Title: bgal-1, Beta-galactosidase in Caenorhabditis elegans

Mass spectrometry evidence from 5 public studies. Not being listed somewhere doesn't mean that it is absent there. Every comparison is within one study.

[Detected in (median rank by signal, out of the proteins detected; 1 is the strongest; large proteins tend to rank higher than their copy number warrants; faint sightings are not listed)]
* dauer larva | no. 2100 of 3100 (1 study)
* young adult | no. 2900 of 4900 (1 study)

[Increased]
* insoluble fraction of lysate from non-synchronized hsp-17 deletion Caenorhabditis elegans heated at 37 °C; added Sip1 vs no added chaperone: 2.2-fold (n=4)
* whole adult Caenorhabditis elegans worms fed E. coli HT115; adult day 12 vs adult day 2, both control RNAi: 2.2-fold (n=5)

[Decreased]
* single whole aged Caenorhabditis elegans worms; mobility class C vs mobility class A: 1.7-fold (n=10)